## Os03g0278000 UDP-glucuronate decarboxylase, Oryza sativa

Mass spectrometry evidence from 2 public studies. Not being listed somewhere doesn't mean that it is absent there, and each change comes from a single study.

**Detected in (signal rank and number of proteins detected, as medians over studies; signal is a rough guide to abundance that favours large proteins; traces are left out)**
seed | #680 of 6000 (1 study)
cultured cells | #1300 of 1900 (1 study)

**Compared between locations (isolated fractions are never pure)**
seed vs leaf [Oryza sativa]: 2.3× lower (n=3)